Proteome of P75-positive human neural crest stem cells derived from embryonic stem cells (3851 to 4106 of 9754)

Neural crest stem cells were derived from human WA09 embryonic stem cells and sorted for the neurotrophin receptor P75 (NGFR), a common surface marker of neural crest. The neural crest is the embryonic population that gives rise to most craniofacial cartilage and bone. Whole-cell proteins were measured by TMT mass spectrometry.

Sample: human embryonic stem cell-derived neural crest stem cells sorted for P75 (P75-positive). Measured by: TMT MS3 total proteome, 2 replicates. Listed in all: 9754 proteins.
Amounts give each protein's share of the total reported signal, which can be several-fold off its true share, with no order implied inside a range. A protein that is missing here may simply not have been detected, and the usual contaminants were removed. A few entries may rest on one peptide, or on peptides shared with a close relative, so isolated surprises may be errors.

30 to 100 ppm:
- AAAS Aladin
- ACBD6 Acyl-CoA-binding domain-containing protein 6
- ACOX3 Peroxisomal acyl-coenzyme A oxidase 3
- ACTN2 Alpha-actinin-2
- AKAP8L A-kinase anchor protein 8-like
- ALG11 GDP-Man:Man(3)GlcNAc(2)-PP-Dol alpha-1,2-mannosyltransferase
- ALG5 Dolichyl-phosphate beta-glucosyltransferase
- ALG9 Alpha-1,2-mannosyltransferase ALG9
- ALKBH8 tRNA (carboxymethyluridine(34)-5-O)-methyltransferase ALKBH8
- ANKRD28 Serine/threonine-protein phosphatase 6 regulatory ankyrin repeat subunit A
- ANKRD30A Ankyrin repeat domain-containing protein 30A
- APOE Apolipoprotein E
- APOO MICOS complex subunit MIC26
- ARHGEF10 Rho guanine nucleotide exchange factor 10
- ARHGEF11 Rho guanine nucleotide exchange factor 11
- ARL14EP ARL14 effector protein
- ARMC1 Armadillo repeat-containing protein 1
- ARMC8 Armadillo repeat-containing protein 8
- ARSA Arylsulfatase A
- ARVCF Splicing regulator ARVCF
- ASCC2 Activating signal cointegrator 1 complex subunit 2
- ATXN7L3 Ataxin-7-like protein 3
- BICD1 Protein bicaudal D homolog 1
- BIRC2 Baculoviral IAP repeat-containing protein 2
- BOLA2 BolA-like protein 2
- C19orf25 UPF0449 protein C19orf25
- C19orf47 Uncharacterized protein C19orf47
- C2CD5 C2 domain-containing protein 5
- C2orf49 Ashwin
- CAAP1 Caspase activity and apoptosis inhibitor 1
- CANT1 Soluble calcium-activated nucleotidase 1
- CARMIL1 F-actin-uncapping protein LRRC16A
- CASC3 Protein CASC3
- CBX8 Chromobox protein homolog 8
- CCDC121 Coiled-coil domain-containing protein 121
- CCDC43 Coiled-coil domain-containing protein 43
- CD109 CD109 antigen
- CD151 CD151 antigen
- CD99 CD99 antigen
- CDS2 Phosphatidate cytidylyltransferase 2
- CEP97 Centrosomal protein of 97 kDa
- CHCHD4 Mitochondrial intermembrane space import and assembly protein 40
- CHCHD6 MICOS complex subunit MIC25
- CHEK1 Serine/threonine-protein kinase Chk1
- CLPTM1 Putative lipid scramblase CLPTM1
- CMTM3 CKLF-like MARVEL transmembrane domain-containing protein 3
- COL4A1 Collagen alpha-1(IV) chain
- COMMD1 COMM domain-containing protein 1
- COX7A2L Cytochrome c oxidase subunit 7A2-like, mitochondrial
- CRLF3 Cytokine receptor-like factor 3
- CSTF2 Cleavage stimulation factor subunit 2
- CUL7 Cullin-7
- DACH1 Dachshund homolog 1
- DAPK3 Death-associated protein kinase 3
- DCP1B mRNA-decapping enzyme 1B
- DCTN6 Dynactin subunit 6
- DCTPP1 dCTP pyrophosphatase 1
- DDHD2 Triacylglycerol hydrolase DDHD2
- DDX51 ATP-dependent RNA helicase DDX51
- DECR2 Peroxisomal 2,4-dienoyl-CoA reductase [(3E)-enoyl-CoA-producing]
- DNAJC2 DnaJ homolog subfamily C member 2
- DNAJC25 DnaJ homolog subfamily C member 25
- DRAP1 Dr1-associated corepressor
- DSG2 Desmoglein-2
- DSTYK Dual serine/threonine and tyrosine protein kinase
- DYNLT1 Dynein light chain Tctex-type 1
- EIPR1 EARP and GARP complex-interacting protein 1
- ELMO1 Engulfment and cell motility protein 1
- EMD Emerin
- EMSY BRCA2-interacting transcriptional repressor EMSY
- ERCC3 General transcription and DNA repair factor IIH helicase/translocase subunit XPB
- ERF ETS domain-containing transcription factor ERF
- ERI3 ERI1 exoribonuclease 3
- FABP7 Fatty acid-binding protein, brain
- FADS1 Acyl-CoA (8-3)-desaturase
- FAM177A1 Protein FAM177A1
- FAM210A Protein FAM210A
- FBXO7 F-box only protein 7
- FIS1 Mitochondrial fission 1 protein
- GALT Galactose-1-phosphate uridylyltransferase
- GCLM Glutamate--cysteine ligase regulatory subunit
- GLCE D-glucuronyl C5-epimerase
- GNAZ Guanine nucleotide-binding protein G(z) subunit alpha
- GPALPP1 GPALPP motifs-containing protein 1
- GPM6B Neuronal membrane glycoprotein M6-b
- GTF2E1 General transcription factor IIE subunit 1
- GTF3C6 General transcription factor 3C polypeptide 6
- GXYLT1 Glucoside xylosyltransferase 1
- GYG1 Glycogenin-1
- HAUS1 HAUS augmin-like complex subunit 1
- HAUS2 HAUS augmin-like complex subunit 2
- HDHD5 Haloacid dehalogenase-like hydrolase domain-containing 5
- HOMER1 Homer protein homolog 1
- HSDL1 Inactive hydroxysteroid dehydrogenase-like protein 1
- IFT140 Intraflagellar transport protein 140 homolog
- IGFBP5 Insulin-like growth factor-binding protein 5
- IL16 Pro-interleukin-16
- IMP3 U3 small nucleolar ribonucleoprotein protein IMP3
- INF2 Inverted formin-2
- INPP5K Inositol polyphosphate 5-phosphatase K
- INTS2 Integrator complex subunit 2
- INTS8 Integrator complex subunit 8
- ITCH E3 ubiquitin-protein ligase Itchy homolog
- ITM2C Integral membrane protein 2C
- KAT2A Histone acetyltransferase KAT2A
- LARS2 Leucine--tRNA ligase, mitochondrial
- LMF2 Lipase maturation factor 2
- LRRC17 Leucine-rich repeat-containing protein 17
- LRRC41 Leucine-rich repeat-containing protein 41
- LSAMP Limbic system-associated membrane protein
- LTV1 Protein LTV1 homolog
- MAD2L2 Mitotic spindle assembly checkpoint protein MAD2B
- MAP2K3 Dual specificity mitogen-activated protein kinase kinase 3
- MAP2K7 Dual specificity mitogen-activated protein kinase kinase 7
- MAPK7 Mitogen-activated protein kinase 7
- MARK1 Serine/threonine-protein kinase MARK1
- MCM3AP Germinal-center associated nuclear protein
- MED12L Mediator of RNA polymerase II transcription subunit 12-like protein
- MED29 Mediator of RNA polymerase II transcription subunit 29
- METTL26 Methyltransferase-like 26
- MICU1 Calcium uptake protein 1, mitochondrial
- MINPP1 Multiple inositol polyphosphate phosphatase 1
- MRPL41 Large ribosomal subunit protein mL41
- MSTO1 Protein misato homolog 1
- MT-CO2 Cytochrome c oxidase subunit 2
- MTFR1L Mitochondrial fission regulator 1-like
- MTHFR Methylenetetrahydrofolate reductase (NADPH)
- MTIF2 Translation initiation factor IF-2, mitochondrial
- MTMR1 Phosphatidylinositol-3-phosphate phosphatase MTMR1
- MYH7B Myosin-7B
- MYLK Myosin light chain kinase, smooth muscle
- NAGA Alpha-N-acetylgalactosaminidase
- NARS2 Asparaginyl-tRNA synthetase
- NDUFB3 NADH dehydrogenase [ubiquinone] 1 beta subcomplex subunit 3
- NDUFV2 NADH dehydrogenase [ubiquinone] flavoprotein 2, mitochondrial
- NEK1 Serine/threonine-protein kinase Nek1
- NEK3 Serine/threonine-protein kinase Nek3
- NELFA Negative elongation factor A
- NFKB2 Nuclear factor NF-kappa-B p100 subunit
- NFYC Nuclear transcription factor Y subunit gamma
- NIT1 Deaminated glutathione amidase
- NME7 Nucleoside diphosphate kinase homolog 7
- NOP9 Nucleolar protein 9
- NTHL1 Endonuclease III-like protein 1
- NTM Neurotrimin
- NUBPL Iron-sulfur cluster transfer protein NUBPL
- OSBPL10 Oxysterol-binding protein-related protein 10
- OSGEP tRNA N6-adenosine threonylcarbamoyltransferase
- OSGEPL1 tRNA N6-adenosine threonylcarbamoyltransferase, mitochondrial
- PCIF1 mRNA (2'-O-methyladenosine-N(6)-)-methyltransferase
- PDE4DIP Myomegalin
- PDXK Pyridoxal kinase
- PDXP Chronophin
- PGAP1 GPI inositol-deacylase
- PGGT1B Geranylgeranyl transferase type-1 subunit beta
- PHACTR4 Phosphatase and actin regulator 4
- PLCB4 1-phosphatidylinositol 4,5-bisphosphate phosphodiesterase beta-4
- PLEKHM2 Pleckstrin homology domain-containing family M member 2
- PLK1 Serine/threonine-protein kinase PLK1
- PNPLA8 Calcium-independent phospholipase A2-gamma
- POFUT1 GDP-fucose protein O-fucosyltransferase 1
- POLI DNA polymerase iota
- POLR1C DNA-directed RNA polymerases I and III subunit RPAC1
- POM121 Nuclear envelope pore membrane protein POM 121
- POP4 Ribonuclease P protein subunit p29
- PPOX Protoporphyrinogen oxidase
- PPP1R12C Protein phosphatase 1 regulatory subunit 12C
- PRXL2B Prostamide/prostaglandin F synthase
- PTRH2 Peptidyl-tRNA hydrolase 2, mitochondrial
- RAB28 Ras-related protein Rab-28
- RAB31 Ras-related protein Rab-31
- RAB34 Ras-related protein Rab-34
- RAB4A Ras-related protein Rab-4A
- RALGPS2 Ras-specific guanine nucleotide-releasing factor RalGPS2
- RAPGEF6 Rap guanine nucleotide exchange factor 6
- RBM45 RNA-binding protein 45
- RBMS2 RNA-binding motif, single-stranded-interacting protein 2
- RBMX2 RNA-binding motif protein, X-linked 2
- RDH13 Retinol dehydrogenase 13
- RLF Zinc finger protein Rlf
- RNF2 E3 ubiquitin-protein ligase RING2
- RPA3 Replication protein A 14 kDa subunit
- RRAS2 Ras-related protein R-Ras2
- RSRC2 Arginine/serine-rich coiled-coil protein 2
- RWDD1 RWD domain-containing protein 1
- SBF1 Myotubularin-related protein 5
- SDF2L1 Stromal cell-derived factor 2-like protein 1
- SELENOF Selenoprotein F
- SEPTIN10 Septin-10
- SEPTIN6 Septin-6
- SERPINF1 Pigment epithelium-derived factor
- SESTD1 SEC14 domain and spectrin repeat-containing protein 1
- SF3B4 Splicing factor 3B subunit 4
- SH3BP1 SH3 domain-binding protein 1
- SH3BP4 SH3 domain-binding protein 4
- SHMT1 Serine hydroxymethyltransferase, cytosolic
- SKP2 S-phase kinase-associated protein 2
- SLAIN2 SLAIN motif-containing protein 2
- SLC16A3 Monocarboxylate transporter 4
- SLC25A20 Mitochondrial carnitine/acylcarnitine carrier protein
- SLC25A31 ADP/ATP translocase 4
- SLC2A1 Solute carrier family 2, facilitated glucose transporter member 1
- SLC4A1AP Kanadaptin
- SLC9A1 Sodium/hydrogen exchanger 1
- SLMAP Sarcolemmal membrane-associated protein
- SMAD9 Mothers against decapentaplegic homolog 9
- SMARCA2 SWI/SNF-related matrix-associated actin-dependent regulator of chromatin subfamily A member 2
- SNAPIN SNARE-associated protein Snapin
- SNTB1 Beta-1-syntrophin
- SNX27 Sorting nexin-27
- SNX8 Sorting nexin-8
- SPG7 Mitochondrial inner membrane m-AAA protease component paraplegin
- SRGAP3 SLIT-ROBO Rho GTPase-activating protein 3
- SRR Serine racemase
- SSR3 Translocon-associated protein subunit gamma
- STAT2 Signal transducer and activator of transcription 2
- STK38L Serine/threonine-protein kinase 38-like
- STXBP4 Syntaxin-binding protein 4
- STXBP6 Syntaxin-binding protein 6
- SURF4 Surfeit locus protein 4
- SZRD1 SUZ RNA-binding domain-containing
- TAF10 Transcription initiation factor TFIID subunit 10
- TAX1BP1 Tax1-binding protein 1
- TFE3 Transcription factor E3
- TGFB1I1 Transforming growth factor beta-1-induced transcript 1 protein
- TIMELESS Protein timeless homolog
- TIMM8B Mitochondrial import inner membrane translocase subunit Tim8 B
- TIMM9 Mitochondrial import inner membrane translocase subunit Tim9
- TIMMDC1 Complex I assembly factor TIMMDC1, mitochondrial
- TK1 Thymidine kinase, cytosolic
- TLE3 Transducin-like enhancer protein 3
- TMED4 Transmembrane emp24 domain-containing protein 4
- TMED8 Protein TMED8
- TMX4 Thioredoxin-related transmembrane protein 4
- TNPO2 Transportin-2
- TOP3B DNA topoisomerase 3-beta-1
- TPRKB EKC/KEOPS complex subunit TPRKB
- TRIP6 Thyroid receptor-interacting protein 6
- TRMT61A tRNA (adenine(58)-N(1))-methyltransferase catalytic subunit TRMT61A
- TSEN34 tRNA-splicing endonuclease subunit Sen34
- TTC5 Tetratricopeptide repeat protein 5
- TTI2 TELO2-interacting protein 2
- UBE2J1 Ubiquitin-conjugating enzyme E2 J1
- UBP1 Upstream-binding protein 1
- UBR3 E3 ubiquitin-protein ligase UBR3
- UCHL3 Ubiquitin carboxyl-terminal hydrolase isozyme L3
- VWA5A von Willebrand factor A domain-containing protein 5A
- WDR47 WD repeat-containing protein 47
- WIPI2 WD repeat domain phosphoinositide-interacting protein 2
- WRN Bifunctional 3'-5' exonuclease/ATP-dependent helicase WRN
- ZFYVE1 Zinc finger FYVE domain-containing protein 1
- ZFYVE26 Zinc finger FYVE domain-containing protein 26
- ZNF143 Zinc finger protein 143
- ZNF362 Zinc finger protein 362
- ZNF48 Zinc finger protein 48
- ZNF644 Zinc finger protein 644